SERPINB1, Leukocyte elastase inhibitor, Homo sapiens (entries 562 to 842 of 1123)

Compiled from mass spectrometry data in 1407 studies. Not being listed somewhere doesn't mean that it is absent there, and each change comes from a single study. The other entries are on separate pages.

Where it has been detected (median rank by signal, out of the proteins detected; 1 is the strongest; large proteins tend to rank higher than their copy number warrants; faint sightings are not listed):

• LM2 cells	no. 1700 of 7400 (1 study)
• PC-3 and PC-3M cells	no. 1000 of 2600 (1 study)
• Panc-1 cells	no. 1600 of 5900 (6 studies, 860 to 2100)
• sperm	no. 1400 of 5000 (3 studies, 530 to 5100)
• trophectoderm-like cells	no. 1900 of 8600 (1 study)
• GAMG cells	no. 1700 of 7000 (2 studies, 1300 to 2100)
• Ishikawa cells	no. 1500 of 5400 (2 studies, 1500 to 1600)
• fibroblasts (Homo sapiens with human cytomegalovirus)	no. 1700 of 6600 (1 study)
• JeKo-1 cells	no. 1500 of 5500 (1 study)
• HFFF-TERT fibroblasts (Homo sapiens with human cytomegalovirus)	no. 1600 of 5800 (1 study)
• cardiac fibroblasts	no. 1200 of 3200 (2 studies, 990 to 1400)
• bone marrow reticulocytes	no. 880 of 1700 (1 study)
• placental villi	no. 1200 of 3200 (1 study)
• MCF-7 cells	no. 1400 of 4600 (30 studies, middle half 960 to 2000)
• RPTEC/TERT1 cells	no. 1100 of 2700 (1 study)
• SaOS-2 cells	no. 1600 of 5400 (2 studies, 1400 to 1700)
• OVSAHO cells	no. 1500 of 5000 (1 study)
• medulloblastoma tumor	no. 2000 of 8300 (1 study)
• bone marrow mesenchymal stem cells	no. 1400 of 4000 (3 studies, 890 to 1500)
• HPNE cells	no. 1500 of 4900 (1 study)
• HCA2 fibroblasts	no. 970 of 2000 (1 study)
• HFFF2 cells	no. 1800 of 6700 (1 study)
• NCI-H292 cells	no. 990 of 2000 (1 study)
• HFFF-TERT fibroblasts	no. 1800 of 6900 (2 studies, 1700 to 2000)
• endometrial stromal cells	no. 790 of 1300 (1 study)
• trigeminal ganglion	no. 1100 of 2300 (1 study)
• paraganglioma	no. 1300 of 3500 (1 study)
• H226 cells	no. 1200 of 3100 (1 study)
• T24 cells	no. 1700 of 5700 (3 studies, 1600 to 3500)
• tubulointerstitium	no. 810 of 1300 (1 study)
• MRC-5 cells	no. 1600 of 4700 (2 studies, 1200 to 1900)
• PANC-1 and stellate cell co-culture	no. 1100 of 2200 (1 study)
• HEK293A cells	no. 1500 of 4400 (1 study)
• H292 cells	no. 940 of 1700 (1 study)
• bone marrow mesenchymal stromal cells	no. 1600 of 4800 (2 studies, 1200 to 2000)
• HFF-1 cells (Homo sapiens with Monkeypox virus)	no. 1300 of 3000 (1 study)
• SK-MEL-239 cells	no. 1600 of 4700 (1 study)
• dermal interstitial fluid	no. 830 of 1300 (1 study)
• cardiac microtissue	no. 1300 of 3300 (1 study)
• myoblasts (Homo sapiens with Zika virus)	no. 1300 of 3300 (1 study)
• cardiac organoids	no. 1700 of 5200 (2 studies)
• trophoblast stem cells	no. 1700 of 5200 (2 studies, 990 to 2400)
• maternal-fetal contact region	no. 830 of 1200 (1 study)
• coronary artery endothelial cells	no. 1600 of 4700 (3 studies, 1000 to 2000)
• SK-HEP-1 cells	no. 1400 of 3600 (1 study)
• adrenal medulla	no. 1200 of 2400 (1 study)
• myoblasts	no. 1400 of 3400 (1 study)
• 92-1 cells	no. 1300 of 2900 (1 study)
• T-REx-293 cells	no. 2000 of 7100 (2 studies, 1800 to 2200)
• right ventricle myocardium	no. 1200 of 2600 (1 study)
• prefrontal cortex	no. 2200 of 8500 (1 study)
• HFFF-TERT fibroblasts (Homo sapiens with Vaccinia virus)	no. 2000 of 6900 (2 studies, 1900 to 2200)
• BT-474 cells	no. 1900 of 5800 (4 studies, 860 to 2100)
• ovary	no. 1500 of 3600 (2 studies, 1300 to 1600)
• trophectoderm stem cells	no. 1300 of 3000 (1 study)
• cerebellum	no. 1500 of 3700 (5 studies, 910 to 2400)
• N/TERT keratinocytes	no. 1700 of 4700 (1 study)
• iPSC-derived cardiomyocytes	no. 1900 of 6200 (5 studies, 1000 to 6400)
• KURAMOCHI cells	no. 1800 of 5100 (1 study)
• Hs 766T cells	no. 1300 of 2700 (1 study)
• Caki-1 cells	no. 1200 of 2200 (1 study)
• neuroepithelial stem cells	no. 1400 of 3200 (1 study)
• A375 cells	no. 1900 of 5900 (14 studies, middle half 1600 to 2200)
• dermal microvascular endothelial cells	no. 2100 of 6700 (2 studies, 1300 to 2900)
• JSQ-3 cells	no. 1400 of 3300 (1 study)
• hTERT RPE-1 cells	no. 2200 of 7800 (2 studies, 1400 to 3100)
• cytotrophoblast progenitor cells	no. 1400 of 2900 (1 study)
• amnion	no. 1200 of 2100 (1 study)
• olfactory neuroepithelial cells	no. 1400 of 2900 (1 study)
• osteosarcoma cells	no. 2200 of 7100 (1 study)
• SupT1 cells	no. 1200 of 2300 (1 study)
• VM-Cub-1 cells	no. 1300 of 2400 (1 study)
• bile duct	no. 1400 of 2800 (2 studies, 310 to 2400)
• hepatic stellate cells	no. 2100 of 6400 (1 study)
• epithelial cells	no. 1400 of 2900 (1 study)
• ARPE-19 cells	no. 2200 of 6600 (2 studies, 1700 to 2600)
• substantia nigra	no. 1900 of 5000 (2 studies, 1400 to 2400)
• HEK293 Flp-In cells	no. 2500 of 8400 (1 study)
• medulla oblongata	no. 1500 of 2900 (1 study)
• iPSC-derived myoblasts	no. 2000 of 5700 (1 study)
• naive pluripotent stem cells	no. 1800 of 4300 (1 study)
• medulloblastoma	no. 2400 of 7700 (2 studies, 1900 to 2800)
• HK-2 cells (Homo sapiens with Severe acute respiratory syndrome coronavirus 2)	no. 1800 of 4300 (1 study)
• SUIT-2.028 cells	no. 1100 of 1700 (1 study)
• tumor-associated macrophages	no. 1900 of 4700 (2 studies, 130 to 3600)
• AC16 cells (Homo sapiens with Severe acute respiratory syndrome coronavirus 2)	no. 1800 of 4400 (1 study)
• pancreatic stellate cells	no. 1800 of 4200 (1 study)
• frontal cortex	no. 2100 of 5500 (2 studies, 1500 to 2600)
• high-grade glioma	no. 1600 of 3500 (2 studies, 1200 to 2100)
• SK-MEL-2 cells	no. 2300 of 6600 (1 study)
• brain microvascular endothelial cells	no. 2000 of 4900 (5 studies, 1200 to 2500)
• LX-2 cells	no. 2400 of 7300 (2 studies, 2000 to 2800)
• HPB-ALL cells	no. 1600 of 3200 (1 study)
• 786-O cells	no. 1300 of 2200 (1 study)
• proximal tubular epithelial cells	no. 2300 of 6400 (1 study)
• stem cell-derived cerebral organoids	no. 2100 of 5600 (1 study)
• Huh7 cells (Homo sapiens with Zika virus)	no. 1200 of 1800 (1 study)
• fibroblasts (Homo sapiens with Human betaherpesvirus 5)	no. 2400 of 6900 (1 study)
• teratoma	no. 1700 of 3400 (1 study)
• semen	no. 1200 of 1800 (1 study)
• KGN cells	no. 1900 of 4200 (2 studies, 1400 to 2400)
• U2OS cells	no. 2400 of 6500 (14 studies, middle half 1900 to 2600)
• induced neurons	no. 2400 of 6700 (4 studies, 1900 to 4600)
• internal thoracic artery endothelial cells	no. 1600 of 3000 (1 study)
• induced hepatocytes	no. 2300 of 5900 (1 study)
• cerebral cortex	no. 2200 of 5500 (4 studies, 1600 to 2500)
• hTERT-BJ-5ta fibroblasts	no. 1400 of 2300 (1 study)
• dorsolateral prefrontal cortex	no. 1600 of 2800 (1 study)
• hippocampus	no. 1900 of 4200 (3 studies, 1100 to 2800)
• AC16 cells	no. 2400 of 6500 (2 studies, 1600 to 3200)
• myotubes	no. 2100 of 4800 (1 study)
• IGROV1 cells	no. 2200 of 5200 (1 study)
• MelJuSo cells	no. 2500 of 6700 (1 study)
• HCT-15 cells	no. 2300 of 5900 (2 studies, 440 to 4200)
• RD cells	no. 2700 of 7700 (2 studies, 2200 to 3100)
• Patu-T cells	no. 1600 of 2800 (1 study)
• IMR-90 cells	no. 2700 of 7500 (1 study)
• prostate cancer cells	no. 2800 of 8400 (2 studies, 2300 to 3300)
• dentate gyrus	no. 2200 of 4900 (1 study)
• N/TERT-1 keratinocytes	no. 2600 of 6900 (1 study)
• Flp-In 293 cells	no. 2800 of 7700 (1 study)
• NIH:OVCAR-3 cells	no. 2200 of 4900 (1 study)
• hCMEC/D3 cells	no. 2400 of 5500 (2 studies, 1400 to 3300)
• HAP1 cells	no. 2700 of 7100 (8 studies, middle half 2300 to 3800)
• SK-BR-3 cells	no. 2400 of 5600 (1 study)
• SK-N-BE(2) cells	no. 2600 of 6800 (2 studies, 1100 to 4200)
• BeWo b30 cells	no. 2000 of 4000 (1 study)
• MD55A3 cells	no. 2800 of 7700 (1 study)
• BLM cells	no. 2800 of 7700 (1 study)
• SK-MEL-147 cells	no. 2900 of 8000 (1 study)
• entorhinal cortex	no. 2300 of 4800 (1 study)
• iPSC-derived cardioids	no. 2200 of 4600 (1 study)
• EA.hy926 cells	no. 3000 of 7900 (2 studies, 2700 to 3300)
• 293T cells (Homo sapiens with Severe acute respiratory syndrome coronavirus 2)	no. 2900 of 7600 (1 study)
• SGBS preadipocytes	no. 1700 of 2600 (1 study)
• 293T cells	no. 2900 of 7600 (1 study)
• DAOY cells	no. 2800 of 7000 (1 study)
• MM.1S cells	no. 2800 of 6900 (4 studies, 210 to 3700)
• SK-N-SH cells (Homo sapiens with Severe acute respiratory syndrome coronavirus 2)	no. 2300 of 4600 (1 study)
• tumor pericytes	no. 2600 of 5600 (1 study)
• embryonic stem cells	no. 3100 of 8100 (4 studies, 1500 to 3400)
• ES-2 cells	no. 2400 of 4800 (1 study)
• aortic smooth muscle cells	no. 2500 of 5300 (1 study)
• BT-549 cells	no. 2700 of 6100 (2 studies, 980 to 4500)
• HEK293 cells	no. 2900 of 7000 (33 studies, middle half 2100 to 3600)
• Flp-In T-REx 293 cells	no. 3200 of 8300 (1 study)
• iPSC-derived dopaminergic neurons	no. 3300 of 8800 (1 study)
• H1299 cells	no. 3100 of 7500 (2 studies, 2700 to 3500)
• OVCAR-3 cells	no. 3300 of 8700 (2 studies, 1700 to 4900)
• Purkinje cells	no. 2100 of 3400 (1 study)
• cerebral organoids	no. 3100 of 7200 (4 studies, 1700 to 4600)
• bone marrow mesenchymal progenitor cells	no. 2100 of 3500 (1 study)
• Huh7 xenograft tumor (Homo sapiens with Mus musculus)	no. 2400 of 4400 (1 study)
• Jurkat cells	no. 3300 of 8000 (2 studies, 2000 to 4600)
• pheochromocytoma cells	no. 2300 of 3600 (1 study)
• HEK293T cells	no. 3000 of 6300 (29 studies, middle half 2200 to 3600)
• SU.86.86 cells	no. 3400 of 7900 (1 study)
• perirhinal cortex	no. 2700 of 4900 (1 study)
• iPSC-derived astrocytes (Homo sapiens with JC polyomavirus)	no. 3300 of 7600 (1 study)
• H4 cells	no. 2800 of 5100 (1 study)
• iPSC-derived astrocytes	no. 3200 of 6800 (4 studies, 1600 to 4100)
• kidney organoids	no. 2500 of 4200 (1 study)
• SCC13 cells	no. 2600 of 4400 (1 study)
• CA1 region of hippocampus	no. 2900 of 5300 (1 study)
• HMC3 cells	no. 3600 of 8200 (1 study)
• NLF cells	no. 2400 of 3600 (1 study)
• A375R cells	no. 3000 of 5600 (1 study)
• 143B cells	no. 2700 of 4500 (1 study)
• premotor cortex	no. 2400 of 3700 (1 study)
• bladder cancer cell lines	no. 2800 of 4900 (1 study)
• iPSC-derived cardiac cells	no. 3400 of 6800 (1 study)
• SiHa cells (Homo sapiens with Human papillomavirus type 16)	no. 2600 of 3900 (1 study)
• 1BR3-hTERT cells	no. 3600 of 7400 (1 study)
• QBI-293 cells	no. 3500 of 7000 (1 study)
• induced pluripotent stem cells	no. 3700 of 7800 (11 studies, middle half 2500 to 4300)
• NCI-H2030 cells	no. 3000 of 5000 (1 study)
• iPSC-derived midbrain dopaminergic neurons	no. 3600 of 6800 (2 studies, 3500 to 3700)
• BT40 cells	no. 3000 of 4600 (1 study)
• Ewing sarcoma xenograft tumors (Homo sapiens with Mus musculus)	no. 3300 of 5600 (1 study)
• iPSC-derived neurons	no. 4000 of 8200 (2 studies, 3800 to 4200)
• astrocytes (Homo sapiens with Human immunodeficiency virus 1 with Severe acute respiratory syndrome coronavirus 2)	no. 3300 of 5600 (1 study)
• iPSC-derived midbrain progenitor cells	no. 3700 of 6700 (1 study)
• astrocytes (Homo sapiens with Severe acute respiratory syndrome coronavirus 2)	no. 3400 of 5600 (1 study)
• temporal cortex	no. 3200 of 4800 (2 studies, 2900 to 3400)
• HEK293T cells (Homo sapiens with Severe acute respiratory syndrome coronavirus 2)	no. 3300 of 5200 (1 study)
• HLE-B3 cells	no. 3100 of 4600 (1 study)
• SH-SY5Y cells	no. 4000 of 7500 (10 studies, middle half 3600 to 4600)
• hESC-derived organoids	no. 3900 of 7200 (1 study)
• DKFZ-BT66 cells	no. 3500 of 5700 (1 study)
• H9 embryonic stem cells	no. 3100 of 4600 (1 study)
• astrocytes	no. 3800 of 5600 (1 study)
• 1321N1 cells	no. 5300 of 11000 (1 study)
• HUVEC-CS cells	no. 3900 of 5900 (1 study)
• pluripotent stem cells	no. 3900 of 5600 (1 study)
• HT-1080 cells	no. 4800 of 8500 (2 studies, 3400 to 6200)
• embryoid bodies	no. 4800 of 7200 (1 study)
• iPSC-derived neural cells	no. 5700 of 8300 (1 study)

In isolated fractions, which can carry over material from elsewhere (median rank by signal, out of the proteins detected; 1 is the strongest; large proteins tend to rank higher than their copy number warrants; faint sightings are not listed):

• dental calculus, insoluble fraction (microbial community with Homo sapiens)	no. 9 of 290 (1 study)
• neutrophils, cytosol	no. 22 of 980 (2 studies, 12 to 33)
• salivary pellicle, pellicle	no. 19 of 450 (1 study)
• LS1034 cells, culture medium	no. 70 of 5700 (1 study)
• bronchial epithelial cells, mucus	no. 62 of 4000 (1 study)
• nasal epithelial cells, mucus	no. 66 of 4000 (1 study)
• U937 cells, culture medium	no. 67 of 2100 (1 study)
• MHCC97L cells, culture medium	no. 65 of 1100 (1 study)
• SW480 cells, culture medium	no. 150 of 5100 (1 study)
• neutrophils, neutrophil extracellular traps	no. 27 of 160 (1 study)
• bronchoalveolar lavage fluid, depleted of abundant proteins	no. 76 of 1200 (2 studies, 64 to 87)
• salivary pellicle, 3-min pellicle	no. 42 of 350 (1 study)
• PLB-985 cells, extracellular vesicles	no. 91 of 1500 (1 study)
• PLB-985 cells, extracellular vesicles (Homo sapiens with Aspergillus fumigatus)	no. 95 of 1500 (1 study)
• gastric mucus, mucus	no. 76 of 970 (1 study)
• saliva, extracellular vesicles	no. 64 of 660 (3 studies, 58 to 130)
• bronchial epithelial cells, apical secretome	no. 61 of 500 (1 study)
• wastewater, soluble fraction (Homo sapiens with Sus scrofa with Gallus gallus with Bos taurus with Rattus norvegicus with Mus musculus)	no. 71 of 620 (1 study)
• colorectal cancer cell lines, culture medium	no. 180 of 4100 (1 study)
• MDS-L cells, nucleus	no. 140 of 2400 (1 study)
• platelets, secretome	no. 150 of 1900 (1 study)
• THP-1 cells, culture medium	no. 150 of 2000 (1 study)
• hemodialysis filter membrane eluate, eluate	no. 120 of 1000 (1 study)
• DiFi cells, supermeres	no. 120 of 1100 (2 studies, 81 to 170)
• MDA-MB-231 cells, cytosol	no. 250 of 4200 (1 study)
• pancreatic cancer cell lines, culture medium	no. 210 of 2900 (2 studies, 130 to 300)
• platelets, extracellular vesicles	no. 110 of 810 (1 study)
• blood, depleted of abundant proteins	no. 110 of 710 (1 study)
• Caco-2 cells, culture medium	no. 180 of 2000 (1 study)
• MCF10A cells, extracellular vesicles	no. 150 of 1300 (2 studies, 130 to 180)
• HBEC34-KT cells, culture medium	no. 300 of 5000 (1 study)
• pancreatic ductal adenocarcinoma cells, secretome	no. 240 of 3100 (1 study)
• MDA-MB-468 cells, culture medium	no. 220 of 2400 (1 study)
• monocyte-derived macrophages, culture medium	no. 140 of 930 (1 study)
• KM12L4a cells, culture medium	no. 240 of 2700 (1 study)
• KG-1a cells, SMA-resistant membranes	no. 230 of 2700 (1 study)
• activated naive B cells, cytoplasm	no. 110 of 560 (1 study)
• stomach, ultrafiltrate below 10 kDa	no. 190 of 1700 (1 study)
• MIA PaCa-2 cells, soluble fraction	no. 210 of 2000 (1 study)
• colorectal cancer organoids, culture medium	no. 300 of 3700 (1 study)
• MCF7 cells, cytosol	no. 140 of 810 (1 study)
• AsPC-1 cells, culture medium	no. 180 of 1300 (1 study)
• circulating angiogenic cells, culture medium	no. 170 of 1100 (1 study)
• HPDE cells, culture medium	no. 230 of 2000 (1 study)
• RKO cells, culture medium	no. 240 of 2200 (1 study)
• 3D bone model, culture medium	no. 250 of 2300 (1 study)
• placenta, culture medium	no. 120 of 490 (1 study)
• MDA-MB-231 cells, sheddome supernatant	no. 240 of 2100 (1 study)
• leukocyte- and platelet-rich fibrin, culture medium	no. 170 of 900 (1 study)
• HBEC3-KT cells, culture medium	no. 120 of 460 (1 study)
• blood serum, depleted of abundant proteins	no. 200 of 1200 (1 study)
• H1975 cells, culture medium	no. 150 of 640 (1 study)
• A431 cells, culture medium	no. 200 of 1100 (1 study)
• Huh7 cells, cytoplasm	no. 470 of 5700 (1 study)
• cancer-associated fibroblasts, culture medium	no. 400 of 4100 (1 study)
• MDA-MB-231 cells, culture medium	no. 330 of 2700 (3 studies, 200 to 430)
• K562 cells, NP-40-soluble fraction	no. 480 of 5400 (1 study)
• HaCaT cells, culture medium	no. 220 of 1100 (1 study)
• appendix, lysosome-enriched fraction	no. 310 of 2100 (1 study)
• SU-DHL-5 cells, chromatin	no. 400 of 3400 (1 study)
• kidney machine perfusate, depleted of abundant proteins	no. 170 of 600 (1 study)
• endometrial stromal cells, culture medium	no. 180 of 620 (1 study)
• pancreatic cancer cells, culture medium	no. 270 of 1300 (1 study)
• pancreatic cancer cell lines, cell surface	no. 440 of 3600 (1 study)
• HCC4006 cells, culture medium	no. 220 of 850 (1 study)
• HepaRG cells, culture medium	no. 190 of 640 (1 study)
• HCC4011 cells, culture medium	no. 220 of 850 (1 study)
• amniotic fluid, depleted of abundant proteins (Homo sapiens with Human cytomegalovirus)	no. 240 of 960 (1 study)
• MEG-01 cells, secretome	no. 390 of 2300 (1 study)
• keratinocytes, culture medium	no. 330 of 1600 (1 study)
• angular gyrus, sarkosyl-insoluble fraction	no. 520 of 4000 (1 study)
• retina, lysis buffer extract	no. 550 of 4400 (1 study)
• HCT116 cells, culture medium	no. 420 of 2500 (1 study)
• bone marrow, extracellular vesicles	no. 260 of 950 (1 study)
• THP-1 macrophages, culture medium	no. 300 of 1200 (1 study)
• pancreatic cancer stem cells, culture medium	no. 330 of 1400 (1 study)
• lung, insoluble fraction	no. 330 of 1400 (1 study)
• OE21 cells, culture medium	no. 310 of 1200 (1 study)
• MOLM-14 cells, extracellular vesicles	no. 490 of 2800 (1 study)
• ascites, extracellular vesicles	no. 510 of 2900 (1 study)
• lung cancer cell lines, culture medium	no. 640 of 4100 (1 study)
• HepG2 cells, culture medium	no. 340 of 1100 (1 study)
• blood plasma, depleted of abundant proteins	no. 480 of 2200 (5 studies, 180 to 680)
• Huh7 cells, culture medium	no. 400 of 1400 (1 study)